== Cytochrome P450 3A5 (CYP3A5), Homo sapiens ==

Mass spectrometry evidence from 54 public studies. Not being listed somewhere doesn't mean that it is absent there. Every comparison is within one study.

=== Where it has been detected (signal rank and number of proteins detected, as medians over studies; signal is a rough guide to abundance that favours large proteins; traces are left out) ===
HepaRG cells | rank 86 of 2200 (2 studies, 65 to 110)
primary hepatocytes | rank 290 of 4900 (3 studies, 240 to 950)
hepatocyte spheroids | rank 400 of 3200 (3 studies, 370 to 590)
jejunal enterocytes | rank 760 of 6200 (1 study)
hepatocytes | rank 740 of 4100 (7 studies, 400 to 1600)
jejunal mucosa | rank 1200 of 6400 (1 study)
liver | rank 1200 of 4800 (18 studies, middle half 640 to 1900)
SW1463 cells | rank 1700 of 8600 (1 study)
ileal surface epithelium | rank 650 of 1100 (1 study)
pancreatic tumor | rank 2600 of 7600 (1 study)
ileum | rank 1900 of 3500 (1 study)
intestinal epithelial cell monolayers | rank 2400 of 5500 (1 study)
bile duct | rank 2300 of 4600 (1 study)
exocrine pancreas parenchyma | rank 2600 of 5900 (1 study)
liver spheroids | rank 2800 of 5900 (1 study)
pancreas | rank 3000 of 6300 (2 studies, 2100 to 3900)
exocrine pancreas | rank 3200 of 6700 (1 study)
colon goblet cells | rank 3400 of 6800 (1 study)
TT cells | rank 3800 of 8100 (1 study)
colon | rank 2900 of 4400 (1 study)
colorectal tumor | rank 4000 of 8000 (2 studies, 2300 to 5800)
intestinal organoid monolayers (Homo sapiens with microbial community) | rank 3800 of 6300 (1 study)
pancreatic stroma | rank 3500 of 5300 (1 study)
esophagus | rank 3900 of 6000 (1 study)
AsPC-1 cells | rank 4100 of 6700 (1 study)
renal proximal tubular epithelial cells | rank 4500 of 7500 (1 study)
renal proximal tubular epithelial cells (Homo sapiens with BK polyomavirus) | rank 4600 of 7500 (1 study)
liver metastasis | rank 4700 of 7000 (1 study)
metastatic pancreatic ductal adenocarcinoma tumor | rank 4700 of 7000 (1 study)
pancreatic islets | rank 4800 of 6900 (1 study)

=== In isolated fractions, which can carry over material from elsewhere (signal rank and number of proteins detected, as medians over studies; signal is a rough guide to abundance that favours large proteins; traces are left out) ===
liver, microsomes | rank 1000 of 3800 (1 study)

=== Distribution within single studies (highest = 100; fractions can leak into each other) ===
TT cells 100, SU.86.86 cells 23

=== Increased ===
basal-out suspension culture vs Matrigel culture, both in differentiation medium for 6 days — human jejunal enteroids derived from adult stem cells — 77x (n=4)
apical-out suspension culture vs Matrigel culture, both in differentiation medium for 6 days — human jejunal enteroids derived from adult stem cells — 45x (n=4)
hypoxia vs normoxia, both at pH 7.4 — human SW1222 colorectal cancer cells — 2x (n=3)
hypoxia vs normoxia, both at pH 6.4 — human SW1222 colorectal cancer cells — 3.2x (n=3)
acidic pH 6.4 vs pH 7.4, both in hypoxia — human SW1222 colorectal cancer cells — 2.9x (n=3)

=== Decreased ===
adrenocortical tumour vs normal adrenal tissue — adrenal gland tissue from children — 1.8x (n=32)
low-dose deoxynivalenol vs DMSO vehicle — differentiated human HepaRG hepatocyte-like cells — 1.9x (n=4)
middle-dose deoxynivalenol vs DMSO vehicle — differentiated human HepaRG hepatocyte-like cells — 2.1x (n=4)
high-dose deoxynivalenol vs DMSO vehicle — differentiated human HepaRG hepatocyte-like cells — 2.9x (n=4)
hepatocellular carcinoma tumor vs adjacent non-tumor tissue — liver tissue from patients with hepatocellular carcinoma — 3.5x (n=124)
hepatocellular carcinoma tumor vs matched adjacent non-tumor tissue — liver tissue of hepatocellular carcinoma patients — 2.7x (n=8)
hepatocellular carcinoma tumor vs adjacent non-tumorous liver — immune cell-depleted cell pellets (tumor, hepatocyte and stromal cells) from liver tissue of patients with hepatocellular carcinoma — 2.8x (n=29)

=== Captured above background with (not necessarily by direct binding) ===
x-alk-IAA probe with UV vs DMSO vehicle — neutravidin pull-downs of clicked probe-labeled proteins from human epithelial cancer cells — quantified only in x-alk-IAA UV (n=4)

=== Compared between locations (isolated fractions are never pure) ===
hepatic stellate cells vs hepatocytes — Homo sapiens — quantified only in Hepatocytes (n=3)
liver sinusoidal endothelial cells vs hepatocytes — Homo sapiens — quantified only in Hepatocytes (n=3)
islets vs exocrine tissue, non-pregnant — Homo sapiens — 1.8x lower (n=6)